# Vibrio cholerae Porin, putative (VC_1854)

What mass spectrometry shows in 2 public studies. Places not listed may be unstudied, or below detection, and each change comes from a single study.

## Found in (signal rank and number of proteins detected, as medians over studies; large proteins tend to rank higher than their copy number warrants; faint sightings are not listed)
cultured cells | #120 of 2200 (1 study)

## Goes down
isolated membrane fraction of Vibrio cholerae N16961 grown in LB broth; rssP::kan mutant vs wild type: 17x (n=2)
Vibrio cholerae N16961 cells; rpoN knockout vs parent strain: 1.5x (n=4)